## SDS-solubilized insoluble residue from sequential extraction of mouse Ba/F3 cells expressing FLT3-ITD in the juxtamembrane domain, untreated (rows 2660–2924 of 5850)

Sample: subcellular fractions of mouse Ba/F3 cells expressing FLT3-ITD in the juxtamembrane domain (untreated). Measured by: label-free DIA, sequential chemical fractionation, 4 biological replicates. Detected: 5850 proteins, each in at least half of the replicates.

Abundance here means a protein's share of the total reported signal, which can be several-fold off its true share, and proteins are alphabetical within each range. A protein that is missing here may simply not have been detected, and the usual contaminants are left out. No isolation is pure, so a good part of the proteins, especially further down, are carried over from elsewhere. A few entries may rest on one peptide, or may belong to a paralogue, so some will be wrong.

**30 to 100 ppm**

| symbol | protein id | protein name | usual location |
| --- | --- | --- | --- |
| 2310050C09Rik | 2310050C09Rik |  |  |
| Acaca | Q5SWU9 | Acetyl-CoA carboxylase 1 | cytoplasm and cytosol |
| Acsf3 | Q3URE1 | Malonate--CoA ligase ACSF3, mitochondrial | mitochondrion |
| Actn1 | Q7TPR4 | Alpha-actinin-1 | cytoplasm and cytoskeleton |
| Actr8 | Q8R2S9 | Actin-related protein 8 | nucleus and chromosome |
| Adk | P55264 | Adenosine kinase | nucleus and cytoplasm |
| Adpgk | Q8VDL4 | ADP-dependent glucokinase | secreted |
| Adss | Adss |  |  |
| Aimp2 | Q8R010 | Aminoacyl tRNA synthase complex-interacting multifunctional protein 2 | cytoplasm and cytosol |
| Alg9 | Q8VDI9 | Alpha-1,2-mannosyltransferase ALG9 | endoplasmic reticulum |
| Anxa11 | P97384 | Annexin A11 | cytoplasm and melanosome |
| Anxa7 | Q07076 | Annexin A7 |  |
| Ap2a1 | P17426 | AP-2 complex subunit alpha-1 | cell membrane and membrane |
| Arf4 | P61750 | ADP-ribosylation factor 4 | Golgi and membrane |
| Arhgap45 | Q3TBD2 | Rho GTPase-activating protein 45 | cytoplasm and cell projection |
| Arid3a | Q62431 | AT-rich interactive domain-containing protein 3A | nucleus and cytoplasm |
| Asf1a | Q9CQE6 | Histone chaperone ASF1A | nucleus and chromosome |
| Atp6ap2 | Q9CYN9 | Renin receptor | endoplasmic reticulum and lysosome |
| Babam2 | Q8K3W0 | BRISC and BRCA1-A complex member 2 | cytoplasm and nucleus |
| Bard1 | O70445 | BRCA1-associated RING domain protein 1 | nucleus and cytoplasm |
| Bckdhb | Q6P3A8 | 2-oxoisovalerate dehydrogenase subunit beta, mitochondrial | mitochondrion |
| Bcl2l13 | P59017 | Bcl-2-like protein 13 | mitochondrion |
| Blmh | Q8R016 | Bleomycin hydrolase | cytoplasm and cytoplasmic granule |
| Brd3 | Q8K2F0 | Bromodomain-containing protein 3 | nucleus and chromosome |
| Cabin1 | Cabin1 |  |  |
| Casp8 | O89110 | Caspase-8 | cytoplasm and nucleus |
| Ccdc58 | Ccdc58 |  |  |
| Cd48 | P18181 | CD48 antigen | cell membrane and membrane raft |
| Cdc27 | A2A6Q5 | Cell division cycle protein 27 homolog | nucleus and cytoplasm |
| Cdv3 | Q4VAA2 | Protein CDV3 | cytoplasm |
| Cenpx | Q8C4X1 | Centromere protein X | nucleus and chromosome |
| Cers6 | Q8C172 | Ceramide synthase 6 | endoplasmic reticulum |
| Chordc1 | Q9D1P4 | Cysteine and histidine-rich domain-containing protein 1 |  |
| Chtf8 | P0CG15 | Chromosome transmission fidelity protein 8 homolog | nucleus |
| Ciao2b | Q9D187 | Cytosolic iron-sulfur assembly component 2B | nucleus and cytoplasm |
| Cirbp | P60824 | Cold-inducible RNA-binding protein | nucleus and nucleoplasm |
| Cnn2 | Q08093 | Calponin-2 |  |
| Cnp | P16330 | 2',3'-cyclic-nucleotide 3'-phosphodiesterase | membrane and melanosome |
| Coasy | Q9DBL7 | Bifunctional coenzyme A synthase | cytoplasm and mitochondrion |
| Cops2 | P61202 | COP9 signalosome complex subunit 2 | cytoplasm and nucleus |
| Cops5 | O35864 | COP9 signalosome complex subunit 5 | cytoplasm and cytosol |
| Coro7 | Q9D2V7 | Coronin-7 | Golgi and cytoplasmic vesicle |
| Csf2rb | P26955 | Cytokine receptor common subunit beta | membrane |
| Csk | P41241 | Tyrosine-protein kinase CSK | cytoplasm and cell membrane |
| Csrp1 | P97315 | Cysteine and glycine-rich protein 1 | nucleus |
| Cul1 | Q9WTX6 | Cullin-1 |  |
| Cwc22 | Q8C5N3 | Pre-mRNA-splicing factor CWC22 homolog | nucleus |
| Dars2 | Q8BIP0 | Aspartate--tRNA ligase, mitochondrial | mitochondrion |
| Dnajc13 | Dnajc13 |  |  |
| Dok2 | O70469 | Docking protein 2 |  |
| Dsp | E9Q557 | Desmoplakin | cell junction and desmosome |
| Dynlrb1 | P62627 | Dynein light chain roadblock-type 1 | cytoplasm and cytoskeleton |
| Efhd2 | Q9D8Y0 | EF-hand domain-containing protein D2 | membrane raft |
| Eif4g3 | Q80XI3 | Eukaryotic translation initiation factor 4 gamma 3 |  |
| Elac2 | Q80Y81 | Zinc phosphodiesterase ELAC protein 2 | mitochondrion and nucleus |
| Erbin | Q80TH2 | Erbin | cell junction and hemidesmosome |
| Ercc4 | Q9QZD4 | DNA repair endonuclease XPF | nucleus and chromosome |
| Ern1 | Q9EQY0 | Serine/threonine-protein kinase/endoribonuclease IRE1 | endoplasmic reticulum |
| Exoc2 | Q9D4H1 | Exocyst complex component 2 | midbody and midbody ring |
| Exoc7 | O35250 | Exocyst complex component 7 | cytoplasm and cytosol |
| Extl2 | Q9ES89 | Exostosin-like 2 | endoplasmic reticulum |
| Fancd2 | Q80V62 | Fanconi anemia group D2 protein homolog | nucleus |
| Fanci | Q8K368 | Fanconi anemia group I protein homolog | nucleus and cytoplasm |
| Fnbp1 | Q80TY0 | Formin-binding protein 1 | cytoplasm and cytoskeleton |
| Fosl2 | P47930 | Fos-related antigen 2 | nucleus |
| Gadd45gip1 | Q9CR59 | Large ribosomal subunit protein mL64 | mitochondrion and nucleus |
| Gins3 | Q9CY94 | DNA replication complex GINS protein PSF3 | nucleus and chromosome |
| Glo1 | Q9CPU0 | Lactoylglutathione lyase |  |
| Gm340 | Gm340 |  |  |
| Gm49416 | Gm49416 | Predicted gene, 49416 |  |
| Golga5 | Q9QYE6 | Golgin subfamily A member 5 | Golgi |
| Guk1 | Q64520 | Guanylate kinase | photoreceptor inner segment and cytoplasm |
| Haus5 | Q9D786 | HAUS augmin-like complex subunit 5 | cytoplasm and cytoskeleton |
| Hgh1 | Q8C3I8 | Protein HGH1 homolog |  |
| Hmgxb4 | Hmgxb4 |  |  |
| Inpp5d | Q9ES52 | Phosphatidylinositol 3,4,5-trisphosphate 5-phosphatase 1 | cytoplasm and cell membrane |
| Iscu | Q9D7P6 | Iron-sulfur cluster assembly enzyme ISCU | mitochondrion |
| Itsn2 | Q9Z0R6 | Intersectin-2 | cytoplasm |
| Jade2 | Q6ZQF7 | E3 ubiquitin-protein ligase Jade-2 |  |
| Jmjd1c | Q69ZK6 | Probable JmjC domain-containing histone demethylation protein 2C | nucleus |
| Kat6b | Q8BRB7 | Histone acetyltransferase KAT6B | nucleus |
| Khnyn | Q80U38 | Protein KHNYN |  |
| Kif5b | Q61768 | Kinesin-1 heavy chain | cytoplasm and cytoskeleton |
| Kpna6 | O35345 | Importin subunit alpha-7 | cytoplasm |
| L3mbtl3 | Q8BLB7 | Lethal(3)malignant brain tumor-like protein 3 | nucleus |
| Lamp1 | P11438 | Lysosome-associated membrane glycoprotein 1 | lysosome and endosome membrane |
| Lamtor3 | O88653 | Ragulator complex protein LAMTOR3 | late endosome membrane |
| Lnpep | Q8C129 | Leucyl-cystinyl aminopeptidase | cell membrane and endomembrane system |
| Maff | O54791 | Transcription factor MafF | nucleus |
| Man2b1 | O09159 | Lysosomal alpha-mannosidase | lysosome |
| Mccc2 | Q3ULD5 | Methylcrotonoyl-CoA carboxylase beta chain, mitochondrial | mitochondrion |
| Med11 | Q9D8C6 | Mediator of RNA polymerase II transcription subunit 11 | nucleus |
| Med20 | Q9R0X0 | Mediator of RNA polymerase II transcription subunit 20 | nucleus |
| Med21 | Q9CQ39 | Mediator of RNA polymerase II transcription subunit 21 | nucleus |
| Med25 | Q8VCB2 | Mediator of RNA polymerase II transcription subunit 25 | nucleus |
| Med27 | Q9DB40 | Mediator of RNA polymerase II transcription subunit 27 | nucleus |
| Mlkl | Q9D2Y4 | Mixed lineage kinase domain-like protein | cytoplasm and cell membrane |
| Mrpl16 | Q99N93 | Large ribosomal subunit protein uL16m | mitochondrion |
| Mrpl17 | Q9D8P4 | Large ribosomal subunit protein bL17m | mitochondrion |
| Mrps10 | Q80ZK0 | Small ribosomal subunit protein uS10m | mitochondrion |
| Mtif2 | Q91YJ5 | Translation initiation factor IF-2, mitochondrial | mitochondrion |
| Mtnd3 | Mtnd3 |  |  |
| Myb | P06876 | Transcriptional activator Myb | nucleus |
| Mybl2 | P48972 | Myb-related protein B | nucleus |
| Myo9b | Q9QY06 | Unconventional myosin-IXb | cytoplasm and cell cortex |
| Nbn | Q9R207 | Nibrin | nucleus and chromosome |
| Nckap1l | Q8K1X4 | Nck-associated protein 1-like | membrane and cytoplasm |
| Ndufa1 | O35683 | NADH dehydrogenase [ubiquinone] 1 alpha subcomplex subunit 1 | mitochondrion |
| Ndufa11 | Q9D8B4 | NADH dehydrogenase [ubiquinone] 1 alpha subcomplex subunit 11 | mitochondrion |
| Ndufb2 | Q9CPU2 | NADH dehydrogenase [ubiquinone] 1 beta subcomplex subunit 2, mitochondrial | mitochondrion |
| Nelfe | P19426 | Negative elongation factor E | nucleus and chromosome |
| Nfu1 | Q9QZ23 | NFU1 iron-sulfur cluster scaffold homolog, mitochondrial | mitochondrion and cytoplasm |
| Nmd3 | Q99L48 | 60S ribosomal export protein NMD3 | cytoplasm and nucleus |
| Nudt16l1 | Q8VHN8 | Tudor-interacting repair regulator protein | nucleus |
| Opa3 | Q505D7 | Optic atrophy 3 protein homolog | mitochondrion |
| Osbp | Q3B7Z2 | Oxysterol-binding protein 1 | cytoplasm and cytosol |
| Palm | Q9Z0P4 | Paralemmin-1 | cell membrane and cell projection |
| Pdlim5 | Q8CI51 | PDZ and LIM domain protein 5 | postsynaptic density and presynapse |
| Pex1 | Q5BL07 | Peroxisomal ATPase PEX1 | cytoplasm and cytosol |
| Pgp | Q8CHP8 | Glycerol-3-phosphate phosphatase |  |
| Pigb | Q9JJQ0 | GPI alpha-1,2-mannosyltransferase 3 | endoplasmic reticulum |
| Plin2 | P43883 | Perilipin-2 | membrane and lipid droplet |
| Plpbp | Q9Z2Y8 | Pyridoxal phosphate homeostasis protein |  |
| Ppif | Q99KR7 | Peptidyl-prolyl cis-trans isomerase F, mitochondrial | mitochondrion |
| Ppp2r1b | Q7TNP2 | Serine/threonine-protein phosphatase 2A 65 kDa regulatory subunit A beta isoform |  |
| Prl7c1 | Q9CRB5 | Prolactin-7C1 | secreted |
| Prmt5 | Q8CIG8 | Protein arginine N-methyltransferase 5 | cytoplasm and nucleus |
| Ptpn2 | Q06180 | Tyrosine-protein phosphatase non-receptor type 2 | endoplasmic reticulum and nucleus |
| Qars | Qars |  |  |
| Rala | P63321 | Ras-related protein Ral-A | cell membrane and cleavage furrow |
| Rbx1 | P62878 | E3 ubiquitin-protein ligase RBX1 | cytoplasm and nucleus |
| Reep3 | Q99KK1 | Receptor expression-enhancing protein 3 | endoplasmic reticulum |
| Rest | Q8VIG1 | RE1-silencing transcription factor | nucleus and cytoplasm |
| Rfx1 | P48377 | MHC class II regulatory factor RFX1 | nucleus |
| Rlf | Rlf |  |  |
| Rps6ka3 | P18654 | Ribosomal protein S6 kinase alpha-3 | nucleus and cytoplasm |
| Rsbn1 | Q80T69 | Lysine-specific demethylase 9 | nucleus |
| Sar1b | Q9CQC9 | Small COPII coat GTPase SAR1B | endoplasmic reticulum and Golgi |
| Saraf | Q8R3Q0 | Store-operated calcium entry-associated regulatory factor | endoplasmic reticulum |
| Scap | Q6GQT6 | Sterol regulatory element-binding protein cleavage-activating protein | endoplasmic reticulum and Golgi |
| Sec16a | E9QAT4 | Protein transport protein Sec16A | endoplasmic reticulum and Golgi |
| Sgo1 | Q9CXH7 | Shugoshin 1 | nucleus and chromosome |
| Sh3bp1 | P55194 | SH3 domain-binding protein 1 | cell projection and cell junction |
| Slc25a10 | Q9QZD8 | Mitochondrial dicarboxylate carrier | mitochondrion |
| Slc25a17 | O70579 | Peroxisomal membrane protein PMP34 | cytoplasm and peroxisome |
| Slc35e1 | Q8CD26 | Solute carrier family 35 member E1 | membrane |
| Snap47 | Q8R570 | Synaptosomal-associated protein 47 | endomembrane system and cytoplasm |
| Snx5 | Q9D8U8 | Sorting nexin-5 | endosome and early endosome |
| Sp140 | Sp140 |  |  |
| Spc24 | Q9D083 | Kinetochore protein Spc24 | nucleus and chromosome |
| Spty2d1 | Q68FG3 | Protein SPT2 homolog | nucleus and nucleolus |
| Ss18 | Q62280 | Protein SSXT | nucleus |
| St3gal4 | Q91Y74 | CMP-N-acetylneuraminate-beta-galactosamide-alpha-2,3-sialyltransferase 4 | Golgi |
| Taf11 | Q99JX1 | Transcription initiation factor TFIID subunit 11 | nucleus |
| Tbrg1 | Q3UB74 | Transforming growth factor beta regulator 1 | nucleus |
| Tec | P24604 | Tyrosine-protein kinase Tec | cytoplasm and cell membrane |
| Terf1 | P70371 | Telomeric repeat-binding factor 1 | nucleus and chromosome |
| Tjp2 | Q9Z0U1 | Tight junction protein 2 | cell junction and adherens junction |
| Tle6 | Q9WVB3 | Transducin-like enhancer protein 6 | cytoplasm and nucleus |
| Tma7 | Q8K003 | Translation machinery-associated protein 7 |  |
| Tomm5 | B1AXP6 | Mitochondrial import receptor subunit TOM5 homolog | mitochondrion |
| Tsn | Q62348 | Translin | cytoplasm and nucleus |
| Txnip | Q8BG60 | Thioredoxin-interacting protein | cytoplasm |
| Ubn1 | Q4G0F8 | Ubinuclein-1 | nucleus and nucleoplasm |
| Usf1 | Q61069 | Upstream stimulatory factor 1 | nucleus |
| Vkorc1l1 | Q6TEK5 | Vitamin K epoxide reductase complex subunit 1-like protein 1 | endoplasmic reticulum |
| Vps25 | Q9CQ80 | Vacuolar protein-sorting-associated protein 25 | cytoplasm and endosome membrane |
| Vti1a | O89116 | Vesicle transport through interaction with t-SNAREs homolog 1A | Golgi |
| Wdr26 | Q8C6G8 | WD repeat-containing protein 26 | cytoplasm and nucleus |
| Wdr89 | Q9D0R9 | WD repeat-containing protein 89 |  |
| Yeats4 | Q9CR11 | YEATS domain-containing protein 4 | nucleus |
| Yju2 | Q9D6J3 | Splicing factor YJU2 | nucleus |
| Zbtb33 | Q8BN78 | Transcriptional regulator Kaiso | nucleus |
| Zfp91 | Q62511 | E3 ubiquitin-protein ligase ZFP91 | nucleus |
| Zmym2 | Q9CU65 | Zinc finger MYM-type protein 2 | nucleus |
| Zmym3 | Q9JLM4 | Zinc finger MYM-type protein 3 | nucleus |

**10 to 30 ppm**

| gene | accession | protein name | usual location |
| --- | --- | --- | --- |
| 4931406P16Rik | 4931406P16Rik |  |  |
| Adar | Q99MU3 | Double-stranded RNA-specific adenosine deaminase | cytoplasm and nucleus |
| Anapc1 | P53995 | Anaphase-promoting complex subunit 1 |  |
| Anapc5 | Q8BTZ4 | Anaphase-promoting complex subunit 5 | nucleus and cytoplasm |
| Ap1s1 | P61967 | AP-1 complex subunit sigma-1A | Golgi and cytoplasmic vesicle membrane |
| B3galt6 | Q91Z92 | Beta-1,3-galactosyltransferase 6 | Golgi |
| Banp | Q8VBU8 | Protein BANP | nucleus and cytoplasm |
| Bbc3 | Q99ML1 | Bcl-2-binding component 3 | mitochondrion |
| Cactin | Q9CS00 | Splicing factor Cactin | nucleus and cytoplasm |
| Ccdc9 | Q8VC31 | Coiled-coil domain-containing protein 9 |  |
| Cdk13 | Q69ZA1 | Cyclin-dependent kinase 13 | nucleus |
| Cdk7 | Q03147 | Cyclin-dependent kinase 7 | nucleus and cytoplasm |
| Cep170 | Q6A065 | Centrosomal protein of 170 kDa | cytoplasm and cytoskeleton |
| Cops8 | Q8VBV7 | COP9 signalosome complex subunit 8 | cytoplasm and nucleus |
| Csnk1a1 | Q8BK63 | Casein kinase I isoform alpha | cytoplasm and cytoskeleton |
| Csnk2a2 | O54833 | Casein kinase II subunit alpha' | nucleus and cytoplasm |
| Dapp1 | Q9QXT1 | Dual adapter for phosphotyrosine and 3-phosphotyrosine and 3-phosphoinositide | cytoplasm and membrane |
| Dpy19l1 | A6X919 | Protein C-mannosyl-transferase DPY19L1 | endoplasmic reticulum |
| Eef1e1 | Q9D1M4 | Eukaryotic translation elongation factor 1 epsilon-1 | cytoplasm and nucleus |
| Ergic3 | Q9CQE7 | Endoplasmic reticulum-Golgi intermediate compartment protein 3 | endoplasmic reticulum and Golgi |
| Fastkd2 | Q922E6 | FAST kinase domain-containing protein 2, mitochondrial | mitochondrion |
| Fbxo38 | Q8BMI0 | F-box only protein 38 | cytoplasm and cytosol |
| Fkbp5 | Q64378 | Peptidyl-prolyl cis-trans isomerase FKBP5 | cytoplasm and nucleus |
| Fli1 | P26323 | Friend leukemia integration 1 transcription factor | nucleus |
| Gbe1 | Q9D6Y9 | 1,4-alpha-glucan-branching enzyme |  |
| Gfpt1 | P47856 | Glutamine--fructose-6-phosphate aminotransferase [isomerizing] 1 |  |
| Gins2 | Q9D600 | DNA replication complex GINS protein PSF2 | nucleus and chromosome |
| Glipr2 | Q9CYL5 | Golgi-associated plant pathogenesis-related protein 1 | Golgi |
| Gpd1l | Q3ULJ0 | Glycerol-3-phosphate dehydrogenase 1-like protein | cytoplasm |
| Gpr89a | Gpr89a |  |  |
| Grk2 | Q99MK8 | Beta-adrenergic receptor kinase 1 | cytoplasm and cell membrane |
| Gtf2a1 | Q99PM3 | Transcription initiation factor IIA subunit 1 | nucleus |
| Haspin | Q9Z0R0 | Serine/threonine-protein kinase haspin | nucleus and chromosome |
| Hmbox1 | Q8BJA3 | Homeobox-containing protein 1 | nucleus and cytoplasm |
| Ilkap | Q8R0F6 | Integrin-linked kinase-associated serine/threonine phosphatase 2C | cytoplasm |
| Kras | P32883 | GTPase KRas | cell membrane and endomembrane system |
| Lap3 | Q9CPY7 | Cytosol aminopeptidase | cytoplasm |
| Lasp1 | Q61792 | LIM and SH3 domain protein 1 | cytoplasm and cell cortex |
| Lyn | P25911 | Tyrosine-protein kinase Lyn | cell membrane and nucleus |
| Mafk | Q61827 | Transcription factor MafK | nucleus |
| Mcat | Q8R3F5 | Malonyl-CoA-acyl carrier protein transacylase, mitochondrial | mitochondrion |
| Med13 | Q5SWW4 | Mediator of RNA polymerase II transcription subunit 13 | nucleus |
| Med6 | Q921D4 | Mediator of RNA polymerase II transcription subunit 6 | nucleus |
| Mllt10 | O54826 | Protein AF-10 | nucleus |
| Mrpl1 | Q99N96 | Large ribosomal subunit protein uL1m | mitochondrion |
| Mrps25 | Q9D125 | Small ribosomal subunit protein mS25 | mitochondrion |
| Mrps35 | Q8BJZ4 | Small ribosomal subunit protein mS35 | mitochondrion |
| Mtnd4 | P03911 | NADH-ubiquinone oxidoreductase chain 4 | mitochondrion |
| Naa15 | Q80UM3 | N-alpha-acetyltransferase 15, NatA auxiliary subunit | cytoplasm and nucleus |
| Nemf | Q8CCP0 | Ribosome quality control complex subunit NEMF | cytoplasm and cytosol |
| Nfxl1 | Nfxl1 |  |  |
| Nmt1 | O70310 | Glycylpeptide N-tetradecanoyltransferase 1 | cytoplasm and cytosol |
| Nploc4 | P60670 | Nuclear protein localization protein 4 homolog | cytoplasm and cytosol |
| Nr2c1 | Q505F1 | Nuclear receptor subfamily 2 group C member 1 | nucleus and pml body |
| Pigu | Q8K358 | GPI-anchor transamidase component PIGU | endoplasmic reticulum |
| Pole4 | Q9CQ36 | DNA polymerase epsilon subunit 4 | nucleus |
| Prep | Q9QUR6 | Prolyl endopeptidase | cytoplasm |
| Prkacb | P68181 | cAMP-dependent protein kinase catalytic subunit beta | cytoplasm and cell membrane |
| Pstpip2 | Q99M15 | Proline-serine-threonine phosphatase-interacting protein 2 | cytoplasm and membrane |
| Pum1 | Q80U78 | Pumilio homolog 1 | cytoplasm and p-body |
| Rad51ap1 | Q8C551 | RAD51-associated protein 1 | chromosome and nucleus |
| Rap2b | P61226 | Ras-related protein Rap-2b | recycling endosome membrane |
| Rgs19 | Q9CX84 | Regulator of G-protein signaling 19 | membrane |
| Rnpep | Q8VCT3 | Aminopeptidase B | secreted |
| Rpap3 | Q9D706 | RNA polymerase II-associated protein 3 |  |
| Rsrp1 | Q3UC65 | Arginine/serine-rich protein 1 | nucleus |
| Rtf1 | A2AQ19 | RNA polymerase-associated protein RTF1 homolog | nucleus and nucleoplasm |
| S100a10 | P08207 | Protein S100-A10 |  |
| Sar1a | P36536 | Small COPII coat GTPase SAR1A | endoplasmic reticulum and Golgi |
| Sars | Sars |  |  |
| Sh3gl1 | Q62419 | Endophilin-A2 | cytoplasm and early endosome membrane |
| Slc1a5 | P51912 | Neutral amino acid transporter B(0) | cell membrane and melanosome |
| Snx12 | O70493 | Sorting nexin-12 | membrane |
| Spindoc | Q05AH6 | Spindlin interactor and repressor of chromatin-binding protein | nucleus and chromosome |
| Stk4 | Q9JI11 | Serine/threonine-protein kinase 4 | cytoplasm and nucleus |
| Stx16 | Q8BVI5 | Syntaxin-16 | Golgi |
| Stxbp2 | Q64324 | Syntaxin-binding protein 2 |  |
| Tbc1d15 | Q9CXF4 | TBC1 domain family member 15 | cytoplasm |
| Tfdp1 | Q08639 | Transcription factor Dp-1 | nucleus and cytoplasm |
| Tfpt | Q3U1J1 | TCF3 fusion partner homolog | nucleus |
| Tinf2 | Q9QXG9 | TERF1-interacting nuclear factor 2 | nucleus and chromosome |
| Trappc11 | B2RXC1 | Trafficking protein particle complex subunit 11 | Golgi |
| Trim24 | Q64127 | Transcription intermediary factor 1-alpha | nucleus and cytoplasm |
| Tsnax | Q9QZE7 | Translin-associated protein X | cytoplasm and perinuclear region |
| Ttk | P35761 | Dual specificity protein kinase TTK |  |
| Txnrd2 | Q9JLT4 | Thioredoxin reductase 2, mitochondrial | mitochondrion |
| Ubqln2 | Q9QZM0 | Ubiquilin-2 | cytoplasm and nucleus |
| Wdr48 | Q8BH57 | WD repeat-containing protein 48 | nucleus and cytoplasm |
| Zbtb7a | O88939 | Zinc finger and BTB domain-containing protein 7A | nucleus |